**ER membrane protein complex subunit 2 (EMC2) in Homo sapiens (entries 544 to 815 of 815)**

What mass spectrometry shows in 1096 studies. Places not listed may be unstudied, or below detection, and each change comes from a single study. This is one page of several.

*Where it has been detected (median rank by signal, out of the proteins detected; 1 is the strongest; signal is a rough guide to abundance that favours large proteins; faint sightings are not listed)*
  intracellular in epithelial cells (Pseudomonas aeruginosa with Homo sapiens) [rank 2600 of 4200 (1 study)]
  VL-17A cells [rank 3100 of 6100 (1 study)]
  A549-ACE2 cells (Homo sapiens with Severe acute respiratory syndrome-related coronavirus) [rank 3000 of 5700 (1 study)]
  THP-1 cells (Homo sapiens with Semliki Forest virus) [rank 2800 of 4900 (1 study)]
  293T cells (Homo sapiens with Severe acute respiratory syndrome coronavirus 2) [rank 3500 of 7600 (1 study)]
  intestinal epithelial cell monolayers [rank 3000 of 5500 (1 study)]
  medulloblastoma [rank 3500 of 7700 (2 studies, 2900 to 4000)]
  brain organoids (Homo sapiens with Oropouche virus) [rank 2900 of 5200 (1 study)]
  SNU-C5 cells [rank 3600 of 8000 (1 study)]
  A431/CCKBR cells [rank 2400 of 3500 (1 study)]
  Caki-2 cells [rank 2300 of 3300 (1 study)]
  pericytes (Homo sapiens with Severe acute respiratory syndrome coronavirus 2) [rank 3200 of 6500 (1 study)]
  HFF cells infected with parasites (Toxoplasma gondii with Homo sapiens) [rank 2500 of 4000 (1 study)]
  liver [rank 2800 of 4900 (14 studies, middle half 2000 to 3100)]
  H9 embryonic stem cells [rank 2700 of 4600 (1 study)]
  stem cell-derived cardiomyocyte aggregates [rank 2500 of 4000 (1 study)]
  MelJuSo cells [rank 2900 of 5000 (2 studies, 2000 to 3700)]
  OCI-AML2 cells [rank 2900 of 5200 (2 studies, 2200 to 3600)]
  TEX cells [rank 3300 of 6800 (1 study)]
  tonsil [rank 2800 of 5000 (1 study)]
  ML-2 cells [rank 3100 of 5800 (1 study)]
  HFFF-TERT fibroblasts (Homo sapiens with Human betaherpesvirus 5) [rank 3400 of 7000 (2 studies, 2900 to 3800)]
  N/TERT keratinocytes [rank 2800 of 4700 (1 study)]
  CD34+ bone marrow cells [rank 2600 of 4100 (1 study)]
  embryoid bodies [rank 3500 of 7200 (1 study)]
  femoral artery [rank 2500 of 3600 (1 study)]
  DU145 cells [rank 3200 of 6200 (2 studies, 3000 to 3500)]
  kidney organoids [rank 2700 of 4200 (1 study)]
  OCI-AML3 cells [rank 2700 of 4300 (3 studies, 2600 to 4100)]
  urothelial cells (Homo sapiens with BK polyomavirus) [rank 3600 of 7500 (1 study)]
  kidney cortex [rank 3200 of 6200 (1 study)]
  BeWo b30 cells [rank 2600 of 4000 (1 study)]
  iPSC-derived dopaminergic neurons [rank 3900 of 8800 (1 study)]
  left ventricle [rank 2900 of 5000 (5 studies, 2300 to 3500)]
  urothelial cells [rank 3600 of 7500 (1 study)]
  vertebra [rank 3100 of 5700 (1 study)]
  PL-21 cells [rank 3100 of 5700 (1 study)]
  Caco-2 cells [rank 2800 of 4500 (3 studies, 1600 to 3500)]
  ovarian tumor [rank 3600 of 7300 (3 studies, 2900 to 4800)]
  Caco-2 cells (Homo sapiens with Severe acute respiratory syndrome coronavirus 2) [rank 3000 of 5100 (4 studies, 1800 to 3400)]
  HCCLM3 cells [rank 3200 of 5800 (1 study)]
  ARPE-19 cells [rank 3800 of 8300 (1 study)]
  peripheral blood mononuclear cells [rank 3300 of 6300 (3 studies, 2900 to 3900)]
  meibomian gland carcinoma cells [rank 2600 of 3800 (1 study)]
  SW480 and SW620 cells [rank 2500 of 3700 (1 study)]
  colon [rank 2800 of 4400 (3 studies, 2300 to 3000)]
  Kasumi-1 cells [rank 3000 of 5200 (2 studies, 2600 to 3500)]
  lentoid bodies [rank 3900 of 8700 (1 study)]
  HEL cells [rank 3100 of 5500 (1 study)]
  KG-1 cells [rank 3300 of 6000 (1 study)]
  SD-1 cells [rank 3200 of 5700 (1 study)]
  HFFF2 cells (Homo sapiens with Human betaherpesvirus 5) [rank 3500 of 6800 (1 study)]
  COR-L24 cells [rank 4000 of 8500 (1 study)]
  pelvis [rank 3200 of 5400 (1 study)]
  RC-K8 cells [rank 3800 of 7800 (1 study)]
  SIG-M5 cells [rank 3300 of 5800 (1 study)]
  OVCAR-8 cells [rank 3500 of 6300 (2 studies, 3400 to 3500)]
  coronary artery smooth muscle cells [rank 2800 of 4000 (1 study)]
  retinal pigment epithelium [rank 3700 of 7100 (1 study)]
  NB4 cells [rank 3100 of 4900 (2 studies, 2600 to 3500)]
  urinary bladder [rank 3000 of 4600 (1 study)]
  ovarian carcinoma [rank 2900 of 4400 (1 study)]
  HEK293T cells (Homo sapiens with Severe acute respiratory syndrome coronavirus 2) [rank 3200 of 5200 (1 study)]
  memory T cells [rank 3300 of 5500 (1 study)]
  peripheral blood leukocytes [rank 2800 of 4100 (1 study)]
  midbrain organoids [rank 3500 of 6300 (1 study)]
  fibroblasts (Homo sapiens with Murine respirovirus) [rank 3800 of 7300 (1 study)]
  Ewing sarcoma cells [rank 3800 of 7300 (1 study)]
  medulloblastoma tumor [rank 4100 of 8300 (1 study)]
  VCaP cells [rank 3600 of 6300 (2 studies, 3200 to 4000)]
  UT-7 cells [rank 3500 of 5900 (1 study)]
  AML blasts [rank 3500 of 5800 (2 studies, 2400 to 4500)]
  KG-1a cells [rank 3600 of 6000 (1 study)]
  white matter [rank 3800 of 6900 (1 study)]
  OCI-AML5 cells [rank 3600 of 5900 (1 study)]
  MEL202 R625G-DEG cells [rank 4100 of 7900 (1 study)]
  renal proximal tubular epithelial cells (Homo sapiens with BK polyomavirus) [rank 4100 of 7500 (1 study)]
  HFFF-TERT fibroblasts [rank 3900 of 6900 (2 studies, 3500 to 4300)]
  LM3 cells [rank 3400 of 5300 (1 study)]
  1BR3-hTERT cells [rank 4100 of 7400 (1 study)]
  tumor [rank 3800 of 6200 (1 study)]
  renal proximal tubular epithelial cells [rank 4100 of 7500 (1 study)]
  HFFF-TERT fibroblasts (Homo sapiens with Vaccinia virus) [rank 4000 of 6900 (2 studies, 3600 to 4400)]
  OV81.2 cells [rank 4100 of 7200 (1 study)]
  ME-1 cells [rank 3700 of 5800 (1 study)]
  RS4;11 cells [rank 3700 of 5800 (1 study)]
  EOL-1 cells [rank 3700 of 5900 (1 study)]
  HPAC cells [rank 3800 of 6100 (1 study)]
  neutrophils [rank 3500 of 5000 (1 study)]
  Mono-Mac-6 cells [rank 3800 of 6000 (1 study)]
  mammary xenograft tumor (Homo sapiens with Mus musculus) [rank 4500 of 8300 (1 study)]
  cerebral cortex [rank 3700 of 5500 (4 studies, 2500 to 4700)]
  SKM-1 cells [rank 3800 of 6000 (1 study)]
  iPSC-derived neuronal cells [rank 4300 of 7600 (1 study)]
  CD34+ hematopoietic stem/progenitor cells [rank 4200 of 7000 (1 study)]
  MOLT-4 cells [rank 3800 of 5600 (2 studies, 3300 to 4200)]
  lymphoma cell lines [rank 4800 of 9100 (1 study)]
  Panc 10.05 cells [rank 3700 of 5500 (1 study)]
  HFFF2 cells [rank 4200 of 6700 (1 study)]
  mesangial cells [rank 4200 of 6800 (1 study)]
  PLB-985 cells [rank 3900 of 5900 (1 study)]
  MM6 cells [rank 4000 of 5900 (1 study)]
  SW1990 cells [rank 4300 of 7000 (1 study)]
  iPSC-derived myoblasts [rank 3900 of 5700 (1 study)]
  SET-2 cells [rank 4000 of 5900 (1 study)]
  choroid plexus organoids [rank 4200 of 6300 (1 study)]
  testis [rank 4000 of 5700 (1 study)]
  OCI-Ly1 cells [rank 4800 of 7900 (1 study)]
  SEM cells [rank 4900 of 8100 (1 study)]
  NCI-H929 cells [rank 5100 of 8500 (1 study)]
  D283 Med cells [rank 5600 of 9600 (1 study)]
  T-ALL cells [rank 4900 of 7500 (1 study)]
  iPSC-derived astrocytes (Homo sapiens with JC polyomavirus) [rank 5300 of 7600 (1 study)]
  JJN-3 cells [rank 5700 of 8400 (1 study)]

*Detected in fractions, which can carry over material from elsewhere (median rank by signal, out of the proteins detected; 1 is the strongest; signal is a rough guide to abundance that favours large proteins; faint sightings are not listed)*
  HEK293T cells, REEP5-positive ER membrane vesicles [rank 100 of 3700 (1 study)]
  NB-EBC1 cells, plasma membrane [rank 390 of 5000 (1 study)]
  HEK293T cells, SEC61b-positive ER membrane vesicles [rank 230 of 1700 (1 study)]
  MCF7 cells, membrane and organelle fraction [rank 310 of 1800 (1 study)]
  Kelly cells, plasma membrane [rank 460 of 3400 (1 study)]
  NLF cells, plasma membrane [rank 540 of 4300 (1 study)]
  K562 cells, mitochondria insoluble fraction [rank 440 of 2700 (1 study)]
  IMR-5 cells, plasma membrane [rank 590 of 4500 (1 study)]
  neuroblastoma xenograft, plasma membrane [rank 630 of 4300 (1 study)]
  HEK293T cells, mitochondria [rank 540 of 2900 (1 study)]
  HEK293 cells, mitochondria [rank 750 of 5600 (4 studies, 470 to 930)]
  HEK293T cells, microsomes [rank 840 of 6400 (1 study)]
  HEK293 cells, exported nanoparticle-condensate complexes [rank 540 of 2500 (1 study)]
  K562 cells, mitochondria [rank 610 of 3100 (1 study)]
  P493-6 cells, membranes [rank 600 of 2700 (1 study)]
  SH-SY5Y cells, extracellular neuromelanin-like granules [rank 500 of 1900 (1 study)]
  NGP cells, plasma membrane [rank 880 of 5500 (1 study)]
  U2OS cells, mitochondria-enriched membranes [rank 740 of 3900 (1 study)]
  SH-SY5Y cells, plasma membrane [rank 820 of 4600 (1 study)]
  SK-N-AS cells, plasma membrane [rank 810 of 4400 (1 study)]
  glioblastoma cells, mitochondria-associated membranes [rank 1100 of 7500 (1 study)]
  lung, extracellular vesicles [rank 550 of 1800 (1 study)]
  NBL-S cells, plasma membrane [rank 900 of 4800 (1 study)]
  induced pluripotent stem cells, mitochondria-enriched membranes [rank 740 of 3300 (1 study)]
  IMR-90 cells, insoluble fraction [rank 1200 of 7300 (1 study)]
  SK-N-BE(2)-C cells, plasma membrane [rank 980 of 4900 (1 study)]
  HEK293F cells, microsomes [rank 840 of 3500 (1 study)]
  PC-3 cells, membranes [rank 1000 of 4600 (1 study)]
  HAP1 cells, mitochondria [rank 780 of 2700 (1 study)]
  retinal pigment epithelium, mitochondria-enriched fraction [rank 960 of 4100 (1 study)]
  HEK293T cells, lysosomes [rank 790 of 2700 (1 study)]
  A549 cells, early endosomes (Homo sapiens with Influenza A virus) [rank 1300 of 7400 (1 study)]
  engineered vascular tissue, ECM-enriched extract (guanidine) [rank 1400 of 7800 (1 study)]
  HEK293 cells, nucleoplasm [rank 1000 of 4000 (1 study)]
  fibroblasts, mitochondria-enriched membranes [rank 900 of 3100 (1 study)]
  MDA-MB-231 cells, membranes [rank 1100 of 4300 (1 study)]
  HEK293T cells, extracellular vesicles [rank 1100 of 4200 (1 study)]
  retina, RIPA buffer extract [rank 1200 of 4600 (1 study)]
  HEK293 cells, soluble fraction [rank 1200 of 4200 (1 study)]
  HEK293 cells, chromatin [rank 1200 of 4500 (1 study)]
  retina, lysis buffer extract [rank 1300 of 4400 (1 study)]
  iPSC-derived cardiac fibroblast matrix, decellularized extracellular matrix [rank 1500 of 5700 (1 study)]
  A549 cells, late endosomes (Homo sapiens with Influenza A virus) [rank 1700 of 7200 (1 study)]
  IMR-90 cells, soluble fraction [rank 1800 of 7100 (1 study)]
  foreskin fibroblasts, cytoplasm [rank 1700 of 5900 (1 study)]
  engineered vascular tissue, soluble extract [rank 1900 of 8100 (1 study)]
  K562 cells, NP-40-soluble fraction [rank 1600 of 5400 (1 study)]
  metastatic melanoma tissue, extracellular vesicles [rank 1700 of 6000 (1 study)]

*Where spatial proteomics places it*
  endoplasmic reticulum [Flp-In 293 cells, MRC-5 cells, fibroblasts, HFFF2 cells, U2OS cells, liver, HEK293 cells, SGBS adipocytes, THP-1 cells, iNeurons, A549 cells]

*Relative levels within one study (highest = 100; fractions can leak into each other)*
  biliary tract cancer cell lines 100, thyroid cancer cells 92, upper aerodigestive tract cancer cell lines 73, breast cancer cell lines 73, down to haematopoietic and lymphoid cancer cell lines 41
  hCMEC/D3 cells crude membranes 100, HBMEC/ciB cells crude membranes 92, hCMEC/D3 cells plasma membrane 63, HBMEC/ciB cells plasma membrane 45
  HL-60 cells 100, ML-2 cells 60, PL-21 cells 54, SD-1 cells 52, down to HEL92.1.7 cells 25
  SU.86.86 cells 100, KYSE-270 cells 66, TT cells 51, COR-L24 cells 33
  fractions of trophectoderm stem cells: nanovesicles 100, whole 30, extracellular vesicles 13
  MCF7 cells 100, LPS141 cells 59, A431 cells 56, K562 cells 56, down to SK-MEL-147 cells 35
  AsPC-1 cells 100, MIA PaCa-2 cells 57, HPAC cells 52, Panc 10.05 cells 48, down to PANC-1 cells 36
  SH-SY5Y cells 100, NLF cells 63, NBL-S cells 49
  BT-549 cells 100, MCF10A cells 99, MDA-MB-231 cells 41
  fractions of HEK293T cells: REEP5-positive ER membrane vesicles 100, microsomes 9, whole 3
  fractions of HEK293T cells: SEC61b-positive ER membrane vesicles 100, microsomes 18, whole 8
  fractions of MDA-MB-231 cells: motile vesicles 100, blebbisomes 90, large extracellular vesicles 79, small extracellular vesicles 5

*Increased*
  EBV infection (4 days) vs uninfected, in primary B cells isolated from human peripheral blood and cultured: 1.4x (n=3)
  EBV infection (7 days) vs uninfected, in primary B cells isolated from human peripheral blood and cultured: 1.5x (n=3)
  EBV infection (14 days) vs uninfected, in primary B cells isolated from human peripheral blood and cultured: 1.6x (n=3)
  EBV infection (28 days) vs uninfected, in primary B cells isolated from human peripheral blood and cultured: 1.7x (n=3)
  ARDS vs healthy control, in sorted CD14++CD16- classical blood monocytes of adults: 3.1x (n=4)
  adipogenic differentiation (14 days) vs undifferentiated, in human bone marrow-derived mesenchymal stromal cells expanded in culture: 1.9x (n=5)
  96 h after BCR stimulation vs before stimulation, in primary chronic lymphocytic leukemia B cells from peripheral blood of patients, cultured ex vivo: 2.5x (n=6)
  Torin plus ATR inhibitor vs Torin alone, in cultured human cells (FamC set): 1.5x (n=4)
  Torin plus ATR inhibitor vs Torin alone, in cultured human cells (FamB set): 1.6x (n=4)
  toxic epidermal necrolysis vs healthy skin, in pan-cytokeratin-positive keratinocytes laser-microdissected from FFPE skin biopsies of people: 1.5x (n=5)
  MG132 vs DMSO in cysteine-free medium, in human HEK293T cells: 1.9x (n=4)
  HNF4A DNA-binding domain deletion vs wild type, at day 16, in immature hepatocytes (day 16 of differentiation) derived from human embryonic stem cells: 1.6x (n=4)
  Torin2 (24 h) vs DMSO, in human HMC3 microglial cells: 1.5x (n=3)
  RSL3 vs vehicle (DMSO), in human HT-1080 fibrosarcoma cells: 1.3x (n=3)
  MERS-CoV infection (24 h) vs mock, in human Huh7 hepatoma cells: 1.5x (n=3)
  day 7 vs day 0 of differentiation, in human imBMEP-A immortalized bone marrow erythroid progenitor cells: 1.9x (n=8)
  ATG12 knockout vs wild type, in day-12 induced neurons derived from human H9 embryonic stem cells: 1.3x (n=3)
  JC polyomavirus infection (day 21) vs mock infection, in small extracellular vesicles from the supernatant of human iPSC-derived astrocytes: 1.8x (n=4)
  JC polyomavirus infection (day 28) vs mock infection, in small extracellular vesicles from the supernatant of human iPSC-derived astrocytes: 1.9x (n=4)
  day 60 vs day 5 of maturation, cTnC D65A mutant, in human iPSC-derived cardiomyocytes: 2x (n=3)
  day 5 vs day 3 of doxycycline-induced NGN3 differentiation, in human NGN3-inducible iPSC-derived neurons (NGN3m line) differentiated in culture: 1.9x (n=3)
  day 4 of differentiation vs day 0 iPSCs, in human Ff-I01 iPSCs differentiated into hepatocyte-like cells in 2D culture: 2.1x (n=2)
  day 7 of differentiation vs day 0 iPSCs, in human Ff-I01 iPSCs differentiated into hepatocyte-like cells in 2D culture: 3.4x (n=3)
  day 9 of differentiation vs day 0 iPSCs, in human Ff-I01 iPSCs differentiated into hepatocyte-like cells in 2D culture: 2.7x (n=3)
  day 11 of differentiation vs day 0 iPSCs, in human Ff-I01 iPSCs differentiated into hepatocyte-like cells in 2D culture: 2.1x (n=3); this study has 3 more such comparisons
  CTL019 CAR-T cells (3 days) vs no CAR-T cells, non-targeting control, in human JeKo-1 mantle cell lymphoma cells with CRISPR activation: 1.6x (n=3)
  polyomavirus BK nephropathy vs stable graft function control, in formalin-fixed paraffin-embedded kidney transplant biopsies from patients: 23x (n=5, technical repeats)
  hypoxia (1% O2, 48 h) then 5-day normoxic recovery vs normoxia at day 25, in iPSC-derived kidney organoids at day 25 of differentiation: 1.6x (n=4)
  hepatocellular carcinoma tumor vs adjacent non-tumorous liver, in immune cell-depleted cell pellets (tumor, hepatocyte and stromal cells) from liver tissue of patients with hepatocellular carcinoma: 2x (n=29)
  co-culture with neural progenitor cells vs spheroids alone, in human MCF-7 breast cancer cells FACS-sorted from 3D spheroids: 1.6x (n=4)
  Plasmax vs DMEM culture medium, in human MDA-MB-231BR breast cancer cells: quantified only in Plasmax (n=3)
  JWJ-01-306 (5 days) vs DMSO, in human pancreatic ductal adenocarcinoma cells: 1.6x (n=3)
  day 18 vs day 0 of neuronal induction, 2D culture, in human ReNcell neural stem cells differentiated into neurons: 1.5x (n=2)
  day 18 vs day 0 of neuronal induction, 3D culture, in human ReNcell neural stem cells differentiated into neurons: 1.6x (n=2)
  10 µM TBBPA vs DMSO (8 days), in in vitro differentiated human SGBS adipocytes: 1.7x (n=4)
  retinoic acid in 10% FBS for 6 days vs undifferentiated, in human SH-SY5Y neuroblastoma cells: 2x (n=3)
  retinoic acid then retinoic acid plus TPA in 10% FBS for 6 days vs undifferentiated, in human SH-SY5Y neuroblastoma cells: 1.9x (n=3)
  retinoic acid in 3% FBS for 6 days vs undifferentiated, in human SH-SY5Y neuroblastoma cells: 1.8x (n=3)
  differentiation for 10 days vs undifferentiated, wild type, in human SH-SY5Y neuroblastoma cells: 1.6x (n=3)
  chronic vs acute stimulation at day 8, in in vitro stimulated primary human T cells: 1.6x (n=3)
  20 nm ammonium gold nanoparticles (15 µg/mL, 24 h) vs untreated, in undifferentiated human THP-1 monocytic cells: 1.9x (n=3)
  MVA infection (12 h) vs mock-infected (12 h), in PMA-differentiated human THP-1 macrophages: 1.7x (n=2)
  MVA infection with cytosine arabinoside (12 h) vs mock-infected (12 h), in PMA-differentiated human THP-1 macrophages: 1.6x (n=2)
  PMA-differentiated M0 macrophages vs undifferentiated THP-1 monocytes, in PMA-differentiated human THP-1 macrophages vs human THP-1 cells: 2.3x (n=3)
  stage T2-T3 grade 3 vs stage Ta grade 1 tumours, in urothelial bladder cancer tissue from patients: quantified only in T2-T3 G3 (n=6)

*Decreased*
  22Rv1 prostate cancer cells vs benign RWPE-1 cells, both in MEM, in human 22Rv1 prostate cancer cells vs human RWPE-1 benign prostate epithelial cells: 1.8x (n=3)
  PRDX6 knockdown vs control siRNA, both with 4 Gy ionizing radiation, in human A549 lung carcinoma cells: 1.6x (n=3)
  day 70 vs day 0 of differentiation, in human cerebral organoids derived from stem cells: 1.3x (n=4)
  Torin vs DMSO, in cultured human cells (FamC set): 1.5x (n=4)
  Torin vs DMSO, in cultured human cells (FamB set): 1.4x (n=4)
  AAV5 triple transfection (72 h) vs mock transfection, in human FreeStyle 293-F (HEK293) suspension cells: 1.6x (n=3)
  25 µM mitragynine (24 h) vs DMSO vehicle, in human HT-29 colorectal adenocarcinoma cells: 1.6x (n=5)
  day 15 vs day 9 of differentiation, in human iPSC-derived NGN2-induced glial-free excitatory neurons (igNeurons) differentiated from iPSCs: 1.6x (n=3)
  day 1 vs day 0 of doxycycline-induced NGN3 differentiation, in human NGN3-inducible iPSC-derived neurons (NGN3m line) differentiated in culture: 1.7x (n=3)
  day 3 vs day 0 of doxycycline-induced NGN3 differentiation, in human NGN3-inducible iPSC-derived neurons (NGN3m line) differentiated in culture: 1.7x (n=3)
  MDA-MB-231 triple-negative breast cancer cells vs non-tumorigenic MCF-10A cells, in human MDA-MB-231 breast cancer cells vs human MCF-10A breast epithelial cells: 2.4x (n=9)

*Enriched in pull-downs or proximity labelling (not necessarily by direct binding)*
  calnexin-HA pull-down vs untagged-cell pull-down, mock-infected, in anti-HA pull-downs of ER-enriched post-mitochondrial fractions from human A549 cells: 4.4x (n=6)
  TurboID-KCNK3 pull-down vs YFP or empty-vector control, in streptavidin pull-downs of biotinylated proteins from human cells expressing TurboID constructs: quantified only in TurboID-KCNK3 (n=4)
  TXNDC15-GFP pull-down vs control IP, in GFP pull-downs from human cultured epithelial cells: 160x (n=2)
  mEGFP-STXBP5 VAMP-like domain pull-down vs mEGFP alone, in GFP-nanobody pull-downs from human endothelial cells expressing mEGFP-tagged proteins: quantified only in VLD pull-down (n=3)
  wild-type Sec61b pull-down vs control pull-down, in Sec61b pull-downs from human HEK293 cells: 8x (n=2)
  wild-type Sec61b pull-down with ER stress-inducing drug vs control pull-down, in Sec61b pull-downs from human HEK293 cells: 8.9x (n=2)
  Kir2.1 Δ314-315 mutant BioID vs transmembrane control BioID, in BirA*-FLAG bait BioID streptavidin pull-downs from human Flp-In T-REx 293 cells: 3.8x (n=3)
  GFP-FIP200 pull-down vs GFP alone, complete medium, in GFP-Trap pull-downs from doxycycline-induced human Flp-In T-REx 293 cells: 3.7x (n=3)
  GFP-FIP200 pull-down vs GFP alone, EBSS starvation for 2 h, in GFP-Trap pull-downs from doxycycline-induced human Flp-In T-REx 293 cells: 6.4x (n=3)
  SLC4A2 pull-down vs GFP alone, in StrepTactin pull-downs from doxycycline-induced human HEK 293 cells overexpressing a Strep-HA-tagged bait: quantified only in SLC4A2 (n=2)
  HA-ACKR3 pull-down vs empty plasmid mock pull-down, in anti-HA pull-downs from human HEK293T cells transiently transfected with plasmid: 8.3x (n=3)
  ALFA-calnexin pull-down vs empty vector pull-down, in anti-ALFA pull-downs from human HEK293T CNX knockout cells: quantified only in ALFA-CNX (n=3)
  FAM134B BiCAP pull-down vs control vector pull-down, in anti-GFP BiCAP pull-downs from human HEK293T cells co-expressing V1 and V2 constructs: 2.2x (n=3)
  FAM134B BiCAP pull-down vs control vector pull-down, both with Torin 1, in anti-GFP BiCAP pull-downs from human HEK293T cells co-expressing V1 and V2 constructs: 2.6x (n=3)
  GPER1-APEX2 proximity labelling vs APEX2-NES control, in streptavidin pull-downs of biotinylated proteins from human HEK293T cells transiently expressing APEX2 fusion proteins: 4.6x (n=3)
  GPER1-APEX2 with estradiol vs APEX2-NES control, in streptavidin pull-downs of biotinylated proteins from human HEK293T cells transiently expressing APEX2 fusion proteins: 4.1x (n=3)
  PLD3-FLAG pull-down vs untagged PLD3 control, in anti-FLAG pull-downs from human HEK293T cells co-expressing PLD3 and FICD: 18x (n=3)
  TurboID-TMEM120A vs TurboID-NES, in streptavidin pull-downs from ER membrane fractions of human HEK293T cells treated with oleic acid: 17x (n=3)
  GFP-TSPN6 pull-down vs GFP alone, in anti-GFP pull-downs from human MCF-7 cells overexpressing GFP-tagged proteins vs anti-GFP pull-downs from human MCF-7 cells overexpressing GFP: quantified only in GFP-TSPN6 (n=4)
  Env BioID vs negative control, in BioID proximity-labelled proteins from human T-REx HEK293 cells: 10x (n=4)
  NS2A BioID vs negative control, in BioID proximity-labelled proteins from human T-REx HEK293 cells: 30x (n=3)
  NS2B BioID vs negative control, in BioID proximity-labelled proteins from human T-REx HEK293 cells: 19x (n=4)
  NS4A BioID vs negative control, in BioID proximity-labelled proteins from human T-REx HEK293 cells: 26x (n=4)
  NS4B BioID vs negative control, in BioID proximity-labelled proteins from human T-REx HEK293 cells: 26x (n=4)

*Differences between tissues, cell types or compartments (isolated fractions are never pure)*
  density fraction 4 (endo-lysosomal-enriched EVs) vs fraction 1 (plasma membrane-enriched EVs), in extracellular vesicles isolated by density gradient from postmortem brain tissue of individuals with Alzheimer's disease: 5.3x higher (n=8)
  density fraction 7 (mitochondria-enriched EVs) vs fraction 4 (endo-lysosomal-enriched EVs), in extracellular vesicles isolated by density gradient from postmortem brain tissue of individuals with Alzheimer's disease: 2.6x higher (n=8)
  density fraction 8 vs fraction 1, in extracellular vesicles isolated by density gradient from postmortem brain tissue of individuals with Alzheimer's disease: 7.5x higher (n=5)
  membrane/organelle fraction vs cytosol, resting cells, in Homo sapiens CD4+ T cells: 5.9x higher (n=3)
  isolated cerebral vessels vs bulk cortical tissue, in cortical brain tissue of healthy adult humans: 6.4x higher (n=4)
  plasma membrane vs crude membrane in HBMEC/ciB cells, in Homo sapiens HBMEC/ciB cells: 2x lower (n=3)
  plasma membrane vs crude membrane in hCMEC/D3 cells, in Homo sapiens hCMEC/D3 cells: 1.7x lower (n=3)
  HCT116 vs HCT15 cells, both with BSA vehicle, in Homo sapiens: 1.5x lower (n=6)
  microsomes vs cell lysate, in human HEK293T cells expressing cleavable epitope-tagged REEP5: 2.9x higher (n=3)
  microsomes vs cell lysate, in human HEK293T cells expressing cleavable epitope-tagged SEC61b: 1.9x higher (n=3)
  MCF-7 vs HEK293 cells, in Homo sapiens: 2x higher (n=3)
  MoVes vs small EVs, in extracellular vesicles from human MDA-MB-231 breast cancer cells: 20x higher (n=3)
  PC3 vs 22RV1 cells, both vehicle controls in full medium, in Homo sapiens: 4.9x higher (n=2)
  extruded nanovesicles vs whole cell lysate, in Homo sapiens trophectoderm stem cells: 2.6x higher (n=5)
  extracellular vesicles vs whole cell lysate, in Homo sapiens trophectoderm stem cells: 2.2x lower (n=6)

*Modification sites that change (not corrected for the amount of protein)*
  T121 phosphorylation (Q15006): DYRK1A(WT)-SFB overexpression vs parental, in human RPE-1 retinal pigment epithelial cells: 1.3x higher (n=4)
  T121 phosphorylation (Q15006): kinase-dead DYRK1A(K188R)-SFB vs wild-type DYRK1A-SFB overexpression, in human RPE-1 retinal pigment epithelial cells: 1.4x lower (n=4)